## BOLA2B, BolA-like protein 2 in Sus scrofa

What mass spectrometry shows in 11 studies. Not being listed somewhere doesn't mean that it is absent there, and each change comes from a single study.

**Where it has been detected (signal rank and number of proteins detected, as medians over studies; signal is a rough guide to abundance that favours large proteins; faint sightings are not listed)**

lung  no. 460 of 920 (1 study)
pancreas  no. 1300 of 6000 (1 study)
granulosa cells  no. 1600 of 3100 (1 study)
airway leukocytes  no. 1500 of 2400 (1 study)
lung lower lobe  no. 1700 of 3200 (1 study)
jejunum  no. 1900 of 3500 (1 study)
lung upper lobe  no. 1800 of 2900 (1 study)
heart left ventricle  no. 2000 of 3500 (1 study)
cerebral cortex  no. 2300 of 4600 (1 study)
skeletal muscle  no. 2000 of 3000 (1 study)
lung  no. 2600 of 4200 (2 studies, 1400 to 3800)
caudate nucleus  no. 2900 of 5100 (1 study)
endometrium  no. 3200 of 5100 (1 study)